Campylobacter jejuni argG Argininosuccinate synthase

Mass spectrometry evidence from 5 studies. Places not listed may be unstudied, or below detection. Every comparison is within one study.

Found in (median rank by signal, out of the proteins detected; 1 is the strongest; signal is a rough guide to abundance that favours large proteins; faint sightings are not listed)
  cultured cells (Campylobacter jejuni with Lactococcus lactis) [no. 18 of 170 (1 study)]
  cultured cells [no. 100 of 1100 (3 studies, 42 to 110)]

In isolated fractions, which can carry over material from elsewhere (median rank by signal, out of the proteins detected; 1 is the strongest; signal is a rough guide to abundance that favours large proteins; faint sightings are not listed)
  cultured cells, periplasm [no. 71 of 330 (1 study)]